# Rattus norvegicus Dmpk – dystrophia myotonica-protein kinase

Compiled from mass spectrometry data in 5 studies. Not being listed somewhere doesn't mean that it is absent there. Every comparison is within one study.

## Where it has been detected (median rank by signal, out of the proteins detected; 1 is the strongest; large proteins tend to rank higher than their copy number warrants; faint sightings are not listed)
- heart; no. 2300 of 6700 (1 study)
- heart left ventricle; no. 2100 of 3900 (1 study)
- right ventricle; no. 2700 of 5300 (1 study)
- right atrium; no. 2900 of 5700 (1 study)
- left ventricle; no. 2800 of 5400 (1 study)
- left atrium; no. 3200 of 5600 (1 study)

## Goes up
- 1 day of differentiation vs undifferentiated myoblasts [membrane-enriched fraction of rat L6 myoblast cell line differentiated into myotubes]: 1.5x (n=3)
- 3 days of differentiation vs undifferentiated myoblasts [membrane-enriched fraction of rat L6 myoblast cell line differentiated into myotubes]: 1.9x (n=3)
- 7-day myotubes vs undifferentiated myoblasts [membrane-enriched fraction of rat L6 myoblast cell line differentiated into myotubes]: 1.8x (n=3)

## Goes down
- 4 h after 13.5 min ischemia-reperfusion vs early time point, without preconditioning [left ventricular myocardium of adult male Sprague-Dawley rats]: 1.4x (n=8)